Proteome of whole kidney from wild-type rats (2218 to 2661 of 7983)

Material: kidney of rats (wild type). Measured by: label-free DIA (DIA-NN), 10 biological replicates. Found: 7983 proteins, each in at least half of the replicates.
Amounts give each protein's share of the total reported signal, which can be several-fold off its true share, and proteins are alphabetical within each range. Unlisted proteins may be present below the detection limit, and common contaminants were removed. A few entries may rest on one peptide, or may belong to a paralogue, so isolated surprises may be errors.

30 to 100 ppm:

| symbol | protein name |
| --- | --- |
| A1cf | APOBEC1 complementation factor |
| AABR07021955.1 | Delta(14)-sterol reductase LBR |
| Aarsd1 | Alanyl-tRNA editing protein Aarsd1 |
| Abcc3 | ATP-binding cassette sub-family C member 3 |
| Abhd16a | Phosphatidylserine lipase ABHD16A |
| Abi1 | Abl interactor 1 |
| Acaca | Acetyl-CoA carboxylase 1 |
| Acad11 | Acyl-CoA dehydrogenase family member 11 |
| Acbd3 | Golgi resident protein GCP60 |
| Acbd5 | Acyl-CoA-binding domain-containing protein 5 |
| Acot13 | Acyl-CoA thioesterase 13 |
| Acsm5 | Acyl-coenzyme A synthetase ACSM5, mitochondrial |
| Actr1b | Beta-centractin |
| Adprs | ADP-ribosylhydrolase ARH3 |
| Agpat1 | 1-acyl-sn-glycerol-3-phosphate acyltransferase |
| Agpat3 | 1-acylglycerol-3-phosphate O-acyltransferase 3 |
| Aif1 | Allograft inflammatory factor 1 |
| Alcam | CD166 antigen |
| Aldh1a3 | Retinaldehyde dehydrogenase 3 |
| Amdhd2 | N-acetylglucosamine-6-phosphate deacetylase |
| Ankfy1 | Rabankyrin-5 |
| Aox3 | Aldehyde oxidase 3 |
| Apoc3 |  |
| Arfgef1 | Brefeldin A-inhibited guanine nucleotide-exchange protein 1 |
| Arfgef2 | Brefeldin A-inhibited guanine nucleotide-exchange protein 2 |
| Arfgef3 | ARFGEF family member 3 |
| Arg2 | Arginase-2, mitochondrial |
| Arglu1 | Arginine and glutamate-rich protein 1 |
| Arhgap35 | Rho GTPase-activating protein 35 |
| As3mt | Arsenite methyltransferase |
| Asmtl | Acetylserotonin O-methyltransferase-like |
| Atl3 | Atlastin GTPase 3 |
| Atp6v0a1 | V-type proton ATPase 116 kDa subunit a 1 |
| Atp6v1c2 | V-type proton ATPase subunit C 2 |
| Atxn2l | Atxn2l protein |
| B1WC88 | UPF0729 protein C18orf32 homolog |
| Baiap2 | BAR/IMD domain-containing adapter protein 2 |
| Bax | Apoptosis regulator BAX |
| Bclaf1 | BCL2-associated transcription factor 1, isoform CRA_a |
| Bcs1l |  |
| Birc6 | Dual E2 ubiquitin-conjugating enzyme/E3 ubiquitin-protein ligase BIRC6 |
| Bltp3b | Bridge-like lipid transfer protein family member 3B |
| Bola1 | BolA-like protein 1 |
| Brk1 | Protein BRICK1 |
| C8g | Complement C8 gamma chain |
| C9 | Complement component C9 |
| Ca1 | Carbonic anhydrase 1 |
| Ca14 | carbonic anhydrase |
| Cacna2d1 | Voltage-dependent calcium channel subunit alpha-2/delta-1 |
| Car15 | carbonic anhydrase |
| Card19 | Caspase recruitment domain-containing protein 19 |
| Cbx1 | Chromobox 1 |
| Ccar1 | Cell division cycle and apoptosis regulator protein 1 |
| Ccar2 | Cell cycle and apoptosis regulator 2 |
| Ccdc141 | Coiled-coil domain-containing protein 141 |
| Ccdc22 | Coiled-coil domain-containing protein 22 |
| Ccdc90b | Coiled-coil domain-containing protein 90B, mitochondrial |
| Ccny | Cyclin Y |
| Ccs | Copper chaperone for superoxide dismutase |
| Ccz1 | CCZ1 homolog, vacuolar protein trafficking and biogenesis associated |
| Cd36 | Platelet glycoprotein 4 |
| Cd81 | Tetraspanin |
| Cdc16 | CDC16 cell division cycle 16 homolog (S. cerevisiae) |
| Cdipt | CDP-diacylglycerol--inositol 3-phosphatidyltransferase |
| Cers2 | Ceramide synthase 2 |
| Ces1c | Carboxylesterase 1C |
| Cfd | Complement factor D |
| Chchd10 | Coiled-coil-helix-coiled-coil-helix domain containing 10 |
| Chchd4 | Mitochondrial intermembrane space import and assembly protein 40 |
| Chid1 | Chitinase domain-containing protein 1 |
| Chmp3 | Charged multivesicular body protein 3 |
| Clcn3 | H(+)/Cl(-) exchange transporter 3 |
| Clec10a | C-type lectin domain family 10 member A |
| Clec11a | C-type lectin domain family 11 member A |
| Clpb | Mitochondrial disaggregase |
| Cog3 | Conserved oligomeric Golgi complex subunit 3 |
| Cog5 | Conserved oligomeric Golgi complex subunit 5 |
| Col5a2 | Collagen type V alpha 2 chain |
| Commd10 | COMM domain containing 10 |
| Commd8 | COMM domain containing 8 |
| Cops3 | COP9 signalosome complex subunit 3 |
| Cpsf6 | Cleavage and polyadenylation specificity factor subunit 6 |
| Creb1 | Cyclic AMP-responsive element-binding protein 1 |
| Creld2 | Protein disulfide isomerase Creld2 |
| Csnk2b | Casein kinase II subunit beta |
| Cul1 | Cullin-1 |
| Cul3 | Cullin-3 |
| Cxadr | Coxsackievirus and adenovirus receptor homolog |
| Cyp2c11 | Cytochrome P450 2C11 |
| Cyp2d4 | Cytochrome P450 2D4 |
| Dap | Death-associated protein 1 |
| Dap3 | Small ribosomal subunit protein mS29 |
| Dcps | m7GpppX diphosphatase |
| Ddi2 |  |
| Dek | Protein DEK |
| Denr | Density-regulated protein |
| Dhodh | Dihydroorotate dehydrogenase (quinone), mitochondrial |
| Dhx15 | RNA helicase |
| Dhx29 | ATP-dependent RNA helicase DHX29 |
| Dis3 | DIS3 homolog, exosome endoribonuclease and 3'-5' exoribonuclease |
| Dmtn | Dematin actin binding protein |
| Dnajb11 | DnaJ homolog subfamily B member 11 |
| Dnajb4 | DnaJ heat shock protein family (Hsp40) member B4 |
| Dnajb6 | DnaJ homolog subfamily B member 6 |
| Dock1 |  |
| Dpysl3 | Dihydropyrimidinase-related protein 3 |
| Drg1 | Developmentally-regulated GTP-binding protein 1 |
| Drg2 | Developmentally regulated GTP binding protein 2 |
| Dtnb | Dystrobrevin |
| Ear | Arrestin-E |
| Ecsit | Evolutionarily conserved signaling intermediate in Toll pathway, mitochondrial |
| Eef1e1 |  |
| Ei24 | Etoposide-induced protein 2.4 homolog |
| Eif2b3 | Translation initiation factor eIF2B subunit gamma |
| Elp1 | Elongator complex protein 1 |
| Emc7 | Endoplasmic reticulum membrane protein complex subunit 7 |
| Endog |  |
| Enpp5 | Ectonucleotide pyrophosphatase/phosphodiesterase family member 5 |
| Ensa | Alpha-endosulfine |
| ENSRNOG00000065137 | UDP-glucuronosyltransferase |
| Entpd1 | Ectonucleoside triphosphate diphosphohydrolase 1 |
| Epb41l2 | Erythrocyte membrane protein band 4.1-like 2 |
| Ephx2 | Bifunctional epoxide hydrolase 2 |
| Epn3 | Epsin-3 |
| Eps8 | Epidermal growth factor receptor kinase substrate 8 |
| Esrrg | Estrogen-related receptor gamma |
| Etf1 | Eukaryotic peptide chain release factor subunit 1 |
| Etnppl | Ethanolamine-phosphate phospho-lyase |
| Exoc1 | Exocyst complex component 1 |
| Exoc4 | Exocyst complex component 4 |
| Exoc7 | Exocyst complex component 7 |
| F11r | Junctional adhesion molecule A |
| F9 | Coagulation factor IX |
| Fam241b | Family with sequence similarity 241 member B, pseudogene 1 |
| Fcho2 | F-BAR domain only protein 2 |
| Fdx2 | Ferredoxin-2, mitochondrial |
| Fech | Ferrochelatase |
| Fhit | Bis(5'-adenosyl)-triphosphatase |
| Fmnl1 | Formin-like 1 |
| Fmo5 | Flavin-containing monooxygenase 5 |
| Fundc2 | FUN14 domain-containing protein 2 |
| Fxn | Frataxin, mitochondrial |
| Fyco1 | FYVE and coiled-coil domain-containing protein 1 |
| Gaa | Lysosomal alpha-glucosidase |
| Gabarapl2 | Gamma-aminobutyric acid receptor-associated protein-like 2 |
| Galt | Galactose-1-phosphate uridylyltransferase |
| Gart | Trifunctional purine biosynthetic protein adenosine-3 |
| Gbp7 | Guanylate binding protein 7 |
| Gcat | Glycine C-acetyltransferase |
| Gchfr | GTP cyclohydrolase 1 feedback regulatory protein |
| Gemin4 | Gem (nuclear organelle) associated protein 4 |
| Ggact | Gamma-glutamylaminecyclotransferase |
| Gipc1 | PDZ domain-containing protein GIPC1 |
| Gmds | GDP-mannose 4,6 dehydratase |
| Gmppa | Mannose-1-phosphate guanylyltransferase regulatory subunit alpha |
| Gmps | GMP synthase [glutamine-hydrolyzing] |
| Golgb1 | Golgin B1 |
| Gorasp2 | Golgi reassembly stacking protein 2 |
| Gphn | Gephyrin |
| Grin2c | Glutamate receptor ionotropic, NMDA 2C |
| Gripap1 | GRIP1-associated protein 1 |
| Gusb | Beta-glucuronidase |
| H6pd | GDH/6PGL endoplasmic bifunctional protein |
| Hdac1 | Histone deacetylase 1 |
| Hdhd2 | Haloacid dehalogenase-like hydrolase domain-containing protein 2 |
| Hdhd5 | Haloacid dehalogenase like hydrolase domain containing 5 |
| Heatr3 | HEAT repeat-containing protein 3 |
| Hint3 | Adenosine 5'-monophosphoramidase HINT3 |
| Hist2h2ab |  |
| Hmbs | Porphobilinogen deaminase |
| Hnrnpul1 | Heterogeneous nuclear ribonucleoprotein U-like 1 |
| Hras | GTPase HRas |
| Hs1bp3 | HCLS1-binding protein 3 |
| Hsd17b12 | Very-long-chain 3-oxoacyl-CoA reductase |
| Huwe1 | HECT, UBA and WWE domain containing E3 ubiquitin protein ligase 1 |
| Igbp1 | Immunoglobulin-binding protein 1 |
| Igfbp7 | Insulin-like growth factor binding protein 7 |
| Ilvbl | 2-hydroxyacyl-CoA lyase 2 |
| Inhca | Inhibitor of carbonic anhydrase |
| Inpp1 |  |
| Itih4 | Inter-alpha-trypsin inhibitor heavy chain 4 |
| Kank2 | KN motif and ankyrin repeat domain-containing protein 2 |
| Kbtbd11 | Kelch repeat and BTB domain containing 11 |
| Kdm5b | Lysine-specific demethylase 5B |
| Keg1 | Glycine N-acyltransferase-like protein Keg1 |
| Klc4 | Kinesin light chain 4 |
| Klk2 | Tonin |
| Lamtor2 |  |
| Lamtor3 | Ragulator complex protein LAMTOR3 |
| Lancl2 | LanC-like protein 2 |
| Lclat1 | Lysocardiolipin acyltransferase 1 |
| Letmd1 | LETM1 domain containing 1 |
| Llgl2 | LLGL scribble cell polarity complex component 2 |
| Lmcd1 | LIM and cysteine-rich domains protein 1 |
| Lrrc47 | Leucine rich repeat containing 47 |
| Lsm3 | U6 snRNA-associated Sm-like protein LSm3 |
| Lsm4 |  |
| Lsm7 |  |
| Lsm8 |  |
| Lsp1 | Lymphocyte specific 1, isoform CRA_a |
| Luc7l2 | RNA-binding protein Luc7-like |
| Lyn | Tyrosine-protein kinase Lyn |
| Magoh | Protein mago nashi homolog |
| Maip1 | m-AAA protease-interacting protein 1, mitochondrial |
| Mal2 | MAL2A |
| Man2a1 | Alpha-mannosidase 2 |
| Map3k3 |  |
| Mars2 | Methionine--tRNA ligase, mitochondrial |
| Mast1 | Microtubule-associated serine/threonine-protein kinase 1 |
| Mcl1 | Induced myeloid leukemia cell differentiation protein Mcl-1 homolog |
| Mcts1 | Malignant T-cell-amplified sequence 1 |
| Mcur1 | Mitochondrial calcium uniporter regulator 1 |
| Meak7 | MTOR-associated protein MEAK7 |
| Memo1 | Protein MEMO1 |
| Mettl26 | Methyltransferase-like 26 |
| Mfge8 | Lactadherin |
| Micos10 | MICOS complex subunit Mic10 |
| Mpi | Mannose-6-phosphate isomerase |
| Mrpl15 | Mitochondrial ribosomal protein L15 |
| Mrpl24 | Large ribosomal subunit protein uL24m |
| Mrpl38 | Large ribosomal subunit protein mL38 |
| Mrpl4 | Large ribosomal subunit protein uL4m |
| Mrpl47 |  |
| Mrps14 |  |
| Mrps2 | Mitochondrial ribosomal protein S2 |
| Mrps22 | Mitochondrial ribosomal protein S22 |
| Mrps35 | Mitochondrial ribosomal protein S35 |
| Mrps5 | Small ribosomal subunit protein uS5m |
| Mrps6 | Small ribosomal subunit protein bS6m |
| Msrb1 | Methionine-R-sulfoxide reductase B1 |
| Mt-nd1 | NADH-ubiquinone oxidoreductase chain 1 |
| Mt-nd3 | NADH-ubiquinone oxidoreductase chain 3 |
| Mtx3 |  |
| Muc1 | Mucin-1 |
| Myo18a | Myosin XVIIIa |
| Myo7a | Myosin VIIA |
| Nadk2 | NAD kinase 2, mitochondrial |
| Nae1 |  |
| Nagk | N-acetyl-D-glucosamine kinase |
| Nat8f2 | N-acetyltransferase family 8 member 2 |
| Ncbp2 | Nuclear cap-binding protein subunit 2 |
| Ncstn | Nicastrin |
| Nebl | Nebulette |
| Nebl |  |
| Necap1 | Adaptin ear-binding coat-associated protein 1 |
| Nedd4l | HECT-type E3 ubiquitin transferase |
| Nedd8 | Ubiquitin-like protein NEDD8 |
| Nhp2 |  |
| Nln | Neurolysin, mitochondrial |
| Nme6 | Nucleoside diphosphate kinase 6 |
| Nmt1 | Glycylpeptide N-tetradecanoyltransferase 1 |
| Nop58 | Nucleolar protein 58 |
| Nubp2 | Cytosolic Fe-S cluster assembly factor NUBP2 |
| Nup153 | Nuclear pore complex protein Nup153 |
| Nup98 | Nuclear pore complex protein Nup98-Nup96 |
| Ocln | Occludin |
| Olfml1 | Olfactomedin-like protein 1 |
| P20759 | Ig gamma-1 chain C region |
| P33monox | Putative monooxygenase p33MONOX |
| Pacsin1 | Protein kinase C and casein kinase substrate in neurons protein 1 |
| Pafah2 | Platelet-activating factor acetylhydrolase 2, cytoplasmic |
| Palm3 | Paralemmin 3 |
| Pard3 | Partitioning defective 3 homolog |
| Pawr | Pro-apoptotic WT1 regulator |
| Pcyt1a | Choline-phosphate cytidylyltransferase A |
| Pdcd5 | Programmed cell death protein 5 |
| Pdp2 | [Pyruvate dehydrogenase [acetyl-transferring]]-phosphatase 2, mitochondrial |
| Pdpk1 | 3-phosphoinositide-dependent protein kinase 1 |
| Pdxdc1 | Pyridoxal-dependent decarboxylase domain-containing protein 1 |
| Pex19 | Peroxisomal biogenesis factor 19 |
| Pfn2 | Profilin-2 |
| Phactr4 | Phosphatase and actin regulator 4 |
| Phyhip | Phytanoyl-CoA hydroxylase-interacting protein |
| Pik3cb | Phosphatidylinositol 4,5-bisphosphate 3-kinase catalytic subunit beta isoform |
| Pin4 | Peptidyl-prolyl cis-trans isomerase |
| Pitpnb | Phosphatidylinositol transfer protein beta isoform |
| Plcg2 | 1-phosphatidylinositol 4,5-bisphosphate phosphodiesterase gamma-2 |
| Plcl1 | Inactive phospholipase C-like protein 1 |
| Plin3 |  |
| Ppat | Amidophosphoribosyltransferase |
| Ppil1 | Peptidyl-prolyl cis-trans isomerase |
| Ppm1b |  |
| Ppme1 | Protein phosphatase methylesterase 1 |
| Ppp1cb | Serine/threonine-protein phosphatase PP1-beta catalytic subunit |
| Ppp1r21 | Protein phosphatase 1 regulatory subunit 21 |
| Ppp2ca | Serine/threonine-protein phosphatase 2A catalytic subunit alpha isoform |
| Ppp3ca | Protein phosphatase 3 catalytic subunit alpha |
| Prkca | Protein kinase C alpha type |
| Prom2 | Prominin-2 |
| Prxl2a | Peroxiredoxin-like 2A |
| Psmb9 | Proteasome subunit beta |
| Psmf1 | Proteasome inhibitor PI31 subunit |
| Pspc1 | Paraspeckle component 1 |
| Ptpmt1 | Phosphatidylglycerophosphatase and protein-tyrosine phosphatase 1 |
| Pts | 6-pyruvoyl tetrahydrobiopterin synthase |
| Puf60 | Poly(U)-binding-splicing factor PUF60 |
| Pxmp4 | Peroxisomal membrane protein 4 |
| Qng1 | Queuosine 5'-phosphate N-glycosylase/hydrolase |
| Rab11fip3 | NME/NM23 nucleoside diphosphate kinase 4 |
| Rab11fip5 | Rab11 family-interacting protein 5 |
| Rab24 | RAB24, member RAS oncogene family |
| Rab34 | Ras-related protein Rab-34 |
| Rab3gap1 | Rab3 GTPase-activating protein catalytic subunit |
| Rabgap1 | RAB GTPase activating protein 1 |
| Rabif | Guanine nucleotide exchange factor MSS4 |
| Rad23a |  |
| Raly | RALY heterogeneous nuclear ribonucleoprotein |
| Ranbp2 | E3 SUMO-protein ligase RanBP2 |
| Rangap1 | RAN GTPase activating protein 1 |
| Rbm14 | RNA-binding protein 14 |
| Rbm8a | RNA-binding protein 8A |
| Rbx1 | E3 ubiquitin-protein ligase RBX1 |
| Reep3 | Receptor expression-enhancing protein |
| Reps1 | RALBP1 associated Eps domain containing 1 |
| RGD1566085 |  |
| Rhob | Rho-related GTP-binding protein RhoB |
| Rig1 | RNA helicase |
| Rnf5 | E3 ubiquitin-protein ligase RNF5 |
| Rpe | Ribulose-phosphate 3-epimerase |
| Rpl37a | Large ribosomal subunit protein eL43 |
| Rragc | Ras-related GTP-binding protein |
| Rras2 | RAS related 2 |
| RT1-Da | Histocompatibility 2, class II antigen E alpha |
| Rt1-ec3 | RT1 class Ia, locus A2 |
| Rtn4ip1 |  |
| Rufy2 | RUN and FYVE domain containing 2 |
| Ruvbl1 | RuvB-like 1 |
| Ruvbl2 | RuvB-like helicase |
| Safb2 | Scaffold attachment factor B2 |
| Scamp3 | Secretory carrier-associated membrane protein |
| Scgb1a1 | Uteroglobin |
| Sco1 |  |
| Sdcbp | Syntenin-1 |
| Sdhaf4 |  |
| Sdr39u1 | Short chain dehydrogenase/reductase family 39U, member 1 |
| Selenoo |  |
| Septin4 | Septin-4 |
| Septin8 | Septin-8 |
| Serhl2 | Serine hydrolase-like 2 |
| Serpina3c | Serine (or cysteine) proteinase inhibitor, clade A, member 3C |
| Serpina3n | Serine protease inhibitor A3N |
| Serping1 | Plasma protease C1 inhibitor |
| Sf3a3 | Splicing factor 3a, subunit 3 |
| Sfn | Stratifin |
| Sfxn5 | Sideroflexin-5 |
| Shpk |  |
| Siae | Sialate O-acetylesterase |
| Sigirr | Single Ig IL-1-related receptor |
| Skic3 | SKI3 subunit of superkiller complex |
| Slc17a3 | Solute carrier family 17 member 3 |
| Slc22a25 | Solute carrier family 22, member 25 |
| Slc22a5 | Organic cation/carnitine transporter 2 |
| Slc25a22 | Mitochondrial glutamate carrier 1 |
| Slc25a46 | Mitochondrial outer membrane protein SLC25A46 |
| Slc44a4 | Choline transporter-like protein 4 |
| Slc4a1 | Band 3 anion transport protein |
| Slc6a20 | Sodium- and chloride-dependent transporter XTRP3 |
| Slc8a1 | Sodium/calcium exchanger 1 |
| Slc9a3 | Sodium/hydrogen exchanger 3 |
| Slco4c1 | Solute carrier organic anion transporter family member |
| Slk | STE20-like serine/threonine-protein kinase |
| Smap1 | Small ArfGAP 1 |
| Smc1a | Structural maintenance of chromosomes protein 1A |
| Smc3 | Structural maintenance of chromosomes protein |
| Smim20 | Small integral membrane protein 20 |
| Smim26 | Small integral membrane protein 26 |
| Snrnp200 | U5 small nuclear ribonucleoprotein 200 kDa helicase |
| Snrpa | U1 small nuclear ribonucleoprotein A |
| Snx27 | Sorting nexin-27 |
| Sod3 | Extracellular superoxide dismutase [Cu-Zn] |
| Sorbs2 | Sorbin and SH3 domain-containing protein 2 |
| Sorbs3 |  |
| Spcs1 | Signal peptidase complex subunit 1 |
| Spin1 | Spindlin-1 |
| Srp68 | Signal recognition particle subunit SRP68 |
| Srsf11 | Serine and arginine rich splicing factor 11 |
| Ssbp1 | Single-stranded DNA-binding protein, mitochondrial |
| Stam2 | Signal transducing adapter molecule 2 |
| Stat3 | Signal transducer and activator of transcription 3 |
| Stk24 | Serine/threonine-protein kinase 24 |
| Stk25 | Serine/threonine-protein kinase 25 |
| Stk26 | non-specific serine/threonine protein kinase |
| Strn4 | Striatin 4 |
| Stx8 | Syntaxin-8 |
| Stxbp3 | Syntaxin binding protein 3 |
| Supt4h1 | SPT4 homolog, DSIF elongation factor subunit |
| Surf1 | Surfeit locus protein 1 |
| Synrg | Synergin gamma |
| Tapbp | TAP binding protein |
| Tbc1d15 | TBC1 domain family, member 15 |
| Tbc1d17 |  |
| Tbcel | Tubulin-specific chaperone cofactor E-like protein |
| Tcerg1 | Transcription elongation regulator 1 |
| Thop1 | Thimet oligopeptidase |
| Tial1 | Nucleolysin TIAR |
| Timm29 |  |
| Tinagl1 |  |
| Tjp2 | Tight junction protein 2 |
| Tma7 | Translation machinery associated 7 homolog |
| Tmem9b |  |
| Tmx2 | Thioredoxin-related transmembrane protein 2 |
| Tomm34 | Mitochondrial import receptor subunit TOM34 |
| Tomm40 | Mitochondrial import receptor subunit TOM40 homolog |
| Tpr | Nucleoprotein TPR |
| Trir | Telomerase RNA component interacting RNase |
| Trnt1 | CCA tRNA nucleotidyltransferase 1, mitochondrial |
| Tsg101 | Tumor susceptibility gene 101 protein |
| Ttgn1 | Trans-Golgi network integral membrane protein TGN38 |
| Tubb6 |  |
| Tyk2 | Tyrosine-protein kinase |
| Uaca | Uveal autoantigen with coiled-coil domains and ankyrin repeats |
| Uba2 | SUMO-activating enzyme subunit 2 |
| Uba3 | NEDD8-activating enzyme E1 catalytic subunit |
| Uba6 | Ubiquitin-like modifier-activating enzyme 6 |
| Ubap2l |  |
| Ube2e3 | E2 ubiquitin-conjugating enzyme |
| Ubfd1 | Ubiquitin family domain containing 1 |
| Ubl4a | Ubiquitin-like protein 4A |
| Uchl5 | Ubiquitin carboxyl-terminal hydrolase |
| Ufl1 | E3 UFM1-protein ligase 1 |
| Usp47 | Ubiquitin carboxyl-terminal hydrolase 47 |
| Ust5r | Integral membrane transport protein UST5r |
| Utrn | Utrophin |
| Vamp7 | Vesicle-associated membrane protein 7 |
| Vma21 | Vacuolar ATPase assembly factor VMA21 |
| Vnn1 | Pantetheinase |
| Vps18 | Vacuolar protein sorting-associated protein 18 homolog |
| Vps33a | Vacuolar protein sorting-associated protein 33A |
| Vwa1 | von Willebrand factor A domain-containing protein 1 |
| Wars2 | tryptophan--tRNA ligase |
| Washc5 | WASH complex subunit 5 |
| Wbp11 | WW domain-binding protein 11 |
| Wdr11 | WD repeat domain 11 |
| Wdr44 | WD repeat-containing protein 44 |
| Wwc3 | WWC family member 3 |
| Xpnpep3 | Xaa-Pro aminopeptidase 3 |
| Xpo7 | Exportin 7 |
| Xrcc6 | X-ray repair cross complementing 6 |
| Yipf5 | Protein YIPF5 |
| Ythdf3 | YTH domain-containing family protein |
| Zbed5 | Zinc finger BED-type containing 5 |
| Zbtb8os | Protein archease |
| Zfp185 | Zinc finger protein 185 |
| Zranb2 | Zinc finger Ran-binding domain-containing protein 2 |